== Proteins in whole brain of 14-day-old wild-type mice [1-346 of 3467] ==

Whole brains were taken from wild-type mice at postnatal day 14 and their proteins measured with isobaric tags. At this age the mouse brain is rapidly growing dendrites and forming synapses. These animals were the controls for a conditional knockout of the ER export factor cTAGE5/MEA6.

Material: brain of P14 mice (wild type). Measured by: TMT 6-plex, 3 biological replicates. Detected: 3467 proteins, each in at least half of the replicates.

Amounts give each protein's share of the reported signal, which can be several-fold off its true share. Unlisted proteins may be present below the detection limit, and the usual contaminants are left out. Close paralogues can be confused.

gene	protein	share (%)
Sptan1	Spectrin alpha chain, non-erythrocytic 1	0.8
Sptbn1	Spectrin beta chain, non-erythrocytic 1	0.56
Atp1a3	Sodium/potassium-transporting ATPase subunit alpha-3	0.53
Dync1h1	Cytoplasmic dynein 1 heavy chain 1	0.52
Actg1/Actb	Actin, cytoplasmic 2	0.48
Tubb4b	Tubulin beta-4B chain	0.43
Map2	Microtubule-associated protein 2	0.41
Hspa8	Heat shock cognate 71 kDa protein	0.4
Tuba1a/Tuba1c/Tuba3a/…	Tubulin alpha-1A chain	0.38
Map1a	Microtubule-associated protein 1A	0.34
Ank2	Ankyrin-2	0.33
Cltc	Clathrin heavy chain 1	0.32
Map1b	Microtubule-associated protein 1B	0.31
Hsp90ab1	Heat shock protein HSP 90-beta	0.3
Plec	Plectin	0.28
Ncam1	Neural cell adhesion molecule 1	0.28
Myh10	Myosin-10	0.28
Basp1	Brain acid soluble protein 1	0.28
Atp5f1a	ATP synthase F(1) complex subunit alpha, mitochondrial	0.27
Gprin1	G protein-regulated inducer of neurite outgrowth 1	0.26
Sptbn2	Spectrin beta chain	0.26
Macf1	Microtubule-actin cross-linking factor 1, isoforms 1/2/3/4	0.26
Fasn	Fatty acid synthase	0.25
Aldoa	Fructose-bisphosphate aldolase A	0.23
Atp2b2	Plasma membrane calcium-transporting ATPase 2	0.23
Ywhae	14-3-3 protein epsilon	0.23
Ywhaz	14-3-3 protein zeta/delta	0.23
Eef1a1	Elongation factor 1-alpha 1	0.23
Gap43	Neuromodulin	0.22
Dpysl2	Dihydropyrimidinase-related protein 2	0.21
Rps27a	Ubiquitin-ribosomal protein eS31 fusion protein	0.21
Pkm	Pyruvate kinase PKM	0.21
Nsf	Vesicle-fusing ATPase	0.2
Bsn	Protein bassoon	0.2
Myo5a	Unconventional myosin-Va	0.2
Ywhag	14-3-3 protein gamma	0.2
Hk1	Hexokinase-1	0.19
Atp2a2	Sarcoplasmic/endoplasmic reticulum calcium ATPase 2	0.19
Atp1a1	Sodium/potassium-transporting ATPase subunit alpha-1	0.19
Atp1b1	Sodium/potassium-transporting ATPase subunit beta-1	0.19
Ckb	Creatine kinase B-type	0.19
Crmp1	Dihydropyrimidinase-related protein 1	0.19
Ncl	Nucleolin	0.18
Tln2	Talin-2	0.18
Hspa4	Heat shock 70 kDa protein 4	0.18
Mapt	Microtubule-associated protein tau	0.18
Dnm1	Dynamin-1	0.18
Stxbp1	Syntaxin-binding protein 1	0.17
Rrbp1	Ribosome-binding protein 1	0.17
Aco2	Aconitate hydratase, mitochondrial	0.16
Dpysl3	Dihydropyrimidinase-related protein 3	0.16
Stmn1	Stathmin	0.16
Syn1	Synapsin-1	0.16
Gapdh	Glyceraldehyde-3-phosphate dehydrogenase	0.16
Mdh1	Malate dehydrogenase, cytoplasmic	0.16
Atp1a2	Sodium/potassium-transporting ATPase subunit alpha-2	0.15
Ppfia3	Liprin-alpha-3	0.15
Pdia3	Protein disulfide-isomerase A3	0.15
Nefm	Neurofilament medium polypeptide	0.15
Vcp	Transitional endoplasmic reticulum ATPase	0.15
Atp5f1b	ATP synthase F(1) complex catalytic subunit beta, mitochondrial	0.15
Eno1	Alpha-enolase	0.15
Map6	Microtubule-associated protein 6	0.15
Hsp90aa1	Heat shock protein HSP 90-alpha	0.15
Pclo	Protein piccolo	0.15
Cs	Citrate synthase, mitochondrial	0.15
Gnao1	Guanine nucleotide-binding protein G(o) subunit alpha	0.15
Slc25a5	ADP/ATP translocase 2	0.14
Hnrnpu	Heterogeneous nuclear ribonucleoprotein U	0.14
Dctn1	Dynactin subunit 1	0.14
Hnrnpa2b1	Heterogeneous nuclear ribonucleoproteins A2/B1	0.14
Hspa5	Endoplasmic reticulum chaperone BiP	0.14
Camk2b	Calcium/calmodulin-dependent protein kinase type II subunit beta	0.14
Plcb1	1-phosphatidylinositol 4,5-bisphosphate phosphodiesterase beta-1	0.14
Eef2	Elongation factor 2	0.14
Srcin1	SRC kinase signaling inhibitor 1	0.14
Uba1	Ubiquitin-like modifier-activating enzyme 1	0.14
Actn4	Alpha-actinin-4	0.14
Tpm3	Tropomyosin alpha-3 chain	0.14
Cntn1	Contactin-1	0.14
Snap25	Synaptosomal-associated protein 25	0.13
Acat1	Acetyl-CoA acetyltransferase, mitochondrial	0.13
Ap2b1	AP-2 complex subunit beta	0.13
Glul	Glutamine synthetase	0.13
Tf	Serotransferrin	0.13
Tubb3	Tubulin beta-3 chain	0.13
Atp2b1	Plasma membrane calcium-transporting ATPase 1	0.13
Lmnb1	Lamin-B1	0.13
Glud1	Glutamate dehydrogenase 1, mitochondrial	0.13
Sh3gl2	Endophilin-A1	0.13
Canx	Calnexin	0.12
Mdh2	Malate dehydrogenase, mitochondrial	0.12
Gpi	Glucose-6-phosphate isomerase	0.12
Immt	MICOS complex subunit Mic60	0.12
Hspa9	Stress-70 protein, mitochondrial	0.12
Dpysl5	Dihydropyrimidinase-related protein 5	0.12
Hba	Hemoglobin subunit alpha	0.12
Kif5c	Kinesin heavy chain isoform 5C	0.12
Ppia	Peptidyl-prolyl cis-trans isomerase A	0.12
Nav1	Neuron navigator 1	0.12
Clip2	CAP-Gly domain-containing linker protein 2	0.12
Plxna1	Plexin-A1	0.12
Rbmxl1	RNA binding motif protein, X-linked-like-1	0.12
Cct8	T-complex protein 1 subunit theta	0.12
Pgk1	Phosphoglycerate kinase 1	0.11
Hsp90b1	Endoplasmin	0.11
Eif3a	Eukaryotic translation initiation factor 3 subunit A	0.11
Gnb1	Guanine nucleotide-binding protein G(I)/G(S)/G(T) subunit beta-1	0.11
Hspd1	60 kDa heat shock protein, mitochondrial	0.11
Dmxl2	DmX-like protein 2	0.11
Ldha	L-lactate dehydrogenase A chain	0.11
Snd1	Staphylococcal nuclease domain-containing protein 1	0.11
Hnrnpm	Heterogeneous nuclear ribonucleoprotein M	0.11
Huwe1	E3 ubiquitin-protein ligase HUWE1	0.11
Anxa6	Annexin A6	0.11
H1-4	Histone H1.4	0.11
Epb41l1	Band 4.1-like protein 1	0.11
Stip1	Stress-induced-phosphoprotein 1	0.11
Hsph1	Heat shock protein 105 kDa	0.11
Lrp1	Prolow-density lipoprotein receptor-related protein 1	0.11
Vcl	Vinculin	0.11
Cand1	Cullin-associated NEDD8-dissociated protein 1	0.11
Aldoc	Fructose-bisphosphate aldolase C	0.11
Vsnl1	Visinin-like protein 1	0.11
Rock2	Rho-associated protein kinase 2	0.11
Ddx5	Probable ATP-dependent RNA helicase DDX5	0.11
Matr3	Matrin-3	0.11
Ap2a2	AP-2 complex subunit alpha-2	0.11
Gpd2	Glycerol-3-phosphate dehydrogenase, mitochondrial	0.11
Synj1	Synaptojanin-1	0.11
Dnm1l	Dynamin-1-like protein	0.11
Fscn1	Fascin	0.11
Eea1	Early endosome antigen 1	0.1
Hnrnpk	Heterogeneous nuclear ribonucleoprotein K	0.1
Slc1a2	Excitatory amino acid transporter 2	0.1
Pgam1	Phosphoglycerate mutase 1	0.1
Myh9	Myosin-9	0.1
Cfl1	Cofilin-1	0.1
Idh3a	Isocitrate dehydrogenase [NAD] subunit alpha, mitochondrial	0.1
H2bu2/H2bc26/H2bc21	H2B.U histone 2	0.1
Yars1	Tyrosine--tRNA ligase, cytoplasmic	0.1
Ppp3ca	Protein phosphatase 3 catalytic subunit alpha	0.1
Vim	Vimentin	0.1
Oxct1	Succinyl-CoA:3-ketoacid coenzyme A transferase 1, mitochondrial	0.1
Slc12a5	Solute carrier family 12 member 5	0.1
H4c1	Histone H4	0.1
Tpi1	Triosephosphate isomerase	0.1
Nckap1	Nck-associated protein 1	0.099
Eif4g3	Eukaryotic translation initiation factor 4 gamma 3	0.099
Dclk1	Serine/threonine-protein kinase DCLK1	0.099
Npepps	Puromycin-sensitive aminopeptidase	0.098
Atp6v1a	V-type proton ATPase catalytic subunit A	0.098
Amph	Amphiphysin	0.097
Lrpprc	Leucine-rich PPR motif-containing protein, mitochondrial	0.097
Nbea	Neurobeachin	0.097
Wdr1	WD repeat-containing protein 1	0.097
Ldhb	L-lactate dehydrogenase B chain	0.097
Got2	Aspartate aminotransferase, mitochondrial	0.097
Tufm	Elongation factor Tu, mitochondrial	0.096
Vdac1	Non-selective voltage-gated ion channel VDAC1	0.096
P4hb	Protein disulfide-isomerase	0.095
Pitpna	Phosphatidylinositol transfer protein alpha isoform	0.095
Hdlbp	Vigilin	0.095
Myo18a	Unconventional myosin-XVIIIa	0.095
Cct3	T-complex protein 1 subunit gamma	0.095
Opa1	Dynamin-like GTPase OPA1, mitochondrial	0.094
Clasp2	CLIP-associating protein 2	0.094
Baiap2	BAR/IMD domain-containing adapter protein 2	0.093
Ahcyl1	S-adenosylhomocysteine hydrolase-like protein 1	0.093
Sfpq	Splicing factor, proline- and glutamine-rich	0.093
Rps3	Small ribosomal subunit protein uS3	0.093
Tomm70	Mitochondrial import receptor subunit TOM70	0.093
Ywhah	14-3-3 protein eta	0.093
Gfap	Glial fibrillary acidic protein	0.093
Map4	Microtubule-associated protein 4	0.093
Coro1a	Coronin-1A	0.093
Sdha	Succinate dehydrogenase [ubiquinone] flavoprotein subunit, mitochondrial	0.093
Syngap1	Ras/Rap GTPase-activating protein SynGAP	0.092
Slc25a3	Solute carrier family 25 member 3	0.092
H3-3a/H3-5	Histone H3.3	0.092
Ap2m1	AP-2 complex subunit mu	0.092
Erc2	ERC protein 2	0.092
Dlg4	Disks large homolog 4	0.091
Psd3	PH and SEC7 domain-containing protein 3	0.091
Camk2a	Calcium/calmodulin-dependent protein kinase type II subunit alpha	0.091
Eef1g	Elongation factor 1-gamma	0.09
Rtn1	Reticulon-1	0.09
Epb41l3	Erythrocyte membrane protein band 4.1 like 3	0.09
Rtn4	Reticulon-4	0.09
Atp6v1c1	V-type proton ATPase subunit C 1	0.09
Dhx9	ATP-dependent RNA helicase A	0.09
Uqcrc2	Cytochrome b-c1 complex subunit 2, mitochondrial	0.09
Pfkm	ATP-dependent 6-phosphofructokinase, muscle type	0.09
Hbbt1	Beta-globin	0.09
Ppp2r1a	Serine/threonine-protein phosphatase 2A 65 kDa regulatory subunit A alpha isoform	0.089
Atp6v1b2	V-type proton ATPase subunit B, brain isoform	0.089
Got1	Aspartate aminotransferase, cytoplasmic	0.089
Ndufs1	NADH-ubiquinone oxidoreductase 75 kDa subunit, mitochondrial	0.088
Septin7	Septin-7	0.088
Gpm6a	Neuronal membrane glycoprotein M6-a	0.088
Lmna	Prelamin-A/C	0.088
Dbn1	Drebrin	0.088
Pygb	Glycogen phosphorylase, brain form	0.088
Rpl3	Large ribosomal subunit protein uL3	0.088
Tkt	Transketolase	0.087
Cct5	T-complex protein 1 subunit epsilon	0.087
Ap2a1	AP-2 complex subunit alpha-1	0.087
Calr	Calreticulin	0.087
Lasp1	LIM and SH3 domain protein 1	0.086
Aars1	Alanine--tRNA ligase, cytoplasmic	0.086
Pabpc1	Polyadenylate-binding protein 1	0.086
Nrxn1	Neurexin-1	0.085
L1cam	Neural cell adhesion molecule L1	0.085
Cct6a	T-complex protein 1 subunit zeta	0.085
Cct4	T-complex protein 1 subunit delta	0.085
Cyfip2	Cytoplasmic FMR1-interacting protein 2	0.085
Prkcg	Protein kinase C gamma type	0.085
Klc1	Kinesin light chain	0.085
Tcp1	T-complex protein 1 subunit alpha	0.084
Nefl	Neurofilament light polypeptide	0.084
Ckmt1	Creatine kinase U-type, mitochondrial	0.084
Eprs1	Bifunctional glutamate/proline--tRNA ligase	0.083
Khsrp	Far upstream element-binding protein 2	0.083
Atp6v0d1	V-type proton ATPase subunit d 1	0.083
Uchl1	Ubiquitin carboxyl-terminal hydrolase isozyme L1	0.083
Sdhb	Succinate dehydrogenase [ubiquinone] iron-sulfur subunit, mitochondrial	0.083
Idh1	Isocitrate dehydrogenase [NADP] cytoplasmic	0.082
Glg1	Golgi apparatus protein 1	0.082
Gria2	Glutamate receptor 2	0.082
Eif4b	Eukaryotic translation initiation factor 4B	0.082
Eif4a2	Eukaryotic initiation factor 4A-II	0.082
Trio	Triple functional domain protein	0.082
Cep170	Centrosomal protein of 170 kDa	0.082
Ncan	Neurocan core protein	0.082
Ube2o	(E3-independent) E2 ubiquitin-conjugating enzyme UBE2O	0.082
Pfkp	ATP-dependent 6-phosphofructokinase, platelet type	0.082
Usp9x	Ubiquitin carboxyl-terminal hydrolase 9X	0.082
Prdx1	Peroxiredoxin-1	0.082
Acly	ATP-citrate synthase	0.081
Eif3c	Eukaryotic translation initiation factor 3 subunit C	0.08
Cttn	Src substrate cortactin	0.08
Atp6v0a1	V-type proton ATPase 116 kDa subunit a 1	0.08
Snca	Alpha-synuclein	0.08
Arpc2	Actin-related protein 2/3 complex subunit 2	0.08
Nme2	Nucleoside diphosphate kinase B	0.08
Erc1	ELKS/Rab6-interacting/CAST family member 1	0.079
Ogdh	2-oxoglutarate dehydrogenase complex component E1	0.079
Epb41l2	Band 4.1-like protein 2	0.079
Park7	Parkinson disease protein 7 homolog	0.079
Stx1a	Syntaxin-1A	0.078
Ckap4	Cytoskeleton-associated protein 4	0.078
Pacsin1	Protein kinase C and casein kinase substrate in neurons protein 1	0.078
Sucla2	Succinate--CoA ligase [ADP-forming] subunit beta, mitochondrial	0.078
Phb2	Prohibitin-2	0.078
Mtcl3	Microtubule cross-linking factor 3	0.078
Cdc42bpb	Serine/threonine-protein kinase MRCK beta	0.078
Ppp1r9b	Neurabin-2	0.078
Napg	Gamma-soluble NSF attachment protein	0.078
Prkce	Protein kinase C epsilon type	0.077
Arf1/Arf3/Arf2	ADP-ribosylation factor 1	0.077
Hspa4l	Heat shock 70 kDa protein 4L	0.077
Sod1	Superoxide dismutase [Cu-Zn]	0.077
Gdi2	Rab GDP dissociation inhibitor beta	0.077
Eno2	Gamma-enolase	0.077
Rps3a	Small ribosomal subunit protein eS1	0.077
Rps2	Small ribosomal subunit protein uS5	0.076
Rpl4	Large ribosomal subunit protein uL4	0.076
Sv2a	Synaptic vesicle glycoprotein 2A	0.076
Ctnna2	Catenin alpha-2	0.075
Slc25a4	ADP/ATP translocase 1	0.075
Septin5	Septin-5	0.074
Pc	Pyruvate carboxylase, mitochondrial	0.074
Actr3	Actin-related protein 3	0.074
Hnrnpl	Heterogeneous nuclear ribonucleoprotein L	0.074
Atp5po	ATP synthase peripheral stalk subunit OSCP, mitochondrial	0.073
Cep170b	Centrosomal protein of 170 kDa protein B	0.073
Dst	Dystonin	0.073
Ina	Alpha-internexin	0.073
Cnp	2',3'-cyclic-nucleotide 3'-phosphodiesterase	0.072
Rpn1	Dolichyl-diphosphooligosaccharide--protein glycosyltransferase subunit 1	0.072
Hspa12a	Heat shock 70 kDa protein 12A	0.072
Abr	Active breakpoint cluster region-related protein	0.072
Palm	Paralemmin-1	0.072
Nrcam	Neuronal cell adhesion molecule	0.072
Nono	Non-POU domain-containing octamer-binding protein	0.072
Cadps	Calcium-dependent secretion activator 1	0.072
Hip1r	Huntingtin-interacting protein 1-related protein	0.072
Pdha1	Pyruvate dehydrogenase E1 component subunit alpha, somatic form, mitochondrial	0.072
Eif4g1	Eukaryotic translation initiation factor 4 gamma 1	0.071
Dld	Dihydrolipoyl dehydrogenase, mitochondrial	0.071
Ubr4	E3 ubiquitin-protein ligase UBR4	0.071
Atp5f1c	ATP synthase F(1) complex subunit gamma, mitochondrial	0.071
Syt1	Synaptotagmin-1	0.071
Itsn1	Intersectin-1	0.07
Taldo1	Transaldolase	0.07
Shank2	SH3 and multiple ankyrin repeat domains protein 2	0.07
Cox4i1	Cytochrome c oxidase subunit 4 isoform 1, mitochondrial	0.07
Ank3	Ankyrin-3	0.07
Capzb	F-actin-capping protein subunit beta	0.07
Dctn2	Dynactin subunit 2	0.07
Camkv	CaM kinase-like vesicle-associated protein	0.07
Ap3b2	AP-3 complex subunit beta-2	0.07
Iqsec1	IQ motif and SEC7 domain-containing protein 1	0.07
Psmc2	26S proteasome regulatory subunit 7	0.07
Phf24	PHD finger protein 24	0.069
Tnc	Tenascin	0.069
H2ax	Histone H2AX	0.069
Gphn	Gephyrin	0.069
Tjp1	Tight junction protein 1	0.069
Idh3b	Isocitrate dehydrogenase	0.069
Rap1gds1	Rap1 GTPase-GDP dissociation stimulator 1	0.069
Cend1	Cell cycle exit and neuronal differentiation protein 1	0.069
Psmd1	26S proteasome non-ATPase regulatory subunit 1	0.068
Eif5a/Eif5a2	Eukaryotic translation initiation factor 5A-1	0.068
Fh	Fumarate hydratase, mitochondrial	0.068
Hspe1	10 kDa heat shock protein, mitochondrial	0.068
Dpysl4	Dihydropyrimidinase-related protein 4	0.068
Cacna2d1	Voltage-dependent calcium channel subunit alpha-2/delta-1	0.068
Rufy3	Protein RUFY3	0.068
Git1	ARF GTPase-activating protein GIT1	0.068
Pdia4	Protein disulfide-isomerase A4	0.068
Syncrip	Heterogeneous nuclear ribonucleoprotein Q	0.068
Caskin1	Caskin-1	0.067
Dlg2	Disks large homolog 2	0.067
Hnrnpd	Heterogeneous nuclear ribonucleoprotein D0	0.067
Pafah1b1	Platelet-activating factor acetylhydrolase IB subunit beta	0.067
Ppp1r12a	Protein phosphatase 1 regulatory subunit 12A	0.067
Ncdn	Neurochondrin	0.067
Arhgef2	Rho guanine nucleotide exchange factor 2	0.067
Mthfd1	C-1-tetrahydrofolate synthase, cytoplasmic	0.067
Ppp1r9a	Neurabin-1	0.067
Rps11	Small ribosomal subunit protein uS17	0.066
Aldh1l1	Cytosolic 10-formyltetrahydrofolate dehydrogenase	0.066
Ddb1	DNA damage-binding protein 1	0.066
Gda	Guanine deaminase	0.066
Grin1	Glutamate receptor ionotropic, NMDA 1	0.066
Ddx1	ATP-dependent RNA helicase DDX1	0.065
Nptn	Neuroplastin	0.065
Plppr4	Phospholipid phosphatase-related protein type 4	0.065
Clasp1	CLIP-associating protein 1	0.065
Mapre3	Microtubule-associated protein RP/EB family member 3	0.065
Rab1a	Ras-related protein Rab-1A	0.065
Tpr	Nucleoprotein TPR	0.065
Slc3a2	Amino acid transporter heavy chain SLC3A2	0.065
Gdi1	Rab GDP dissociation inhibitor alpha	0.065
Hp1bp3	Heterochromatin protein 1-binding protein 3	0.065

Cytoskeletal proteins dominate, including non-erythrocytic spectrins, tubulins, actin and the neuronal microtubule-associated proteins MAP2, MAP1A, MAP1B and tau. Growth-cone proteins such as GAP43, BASP1 and CRMP1 rank high, as expected for a brain still building its connections.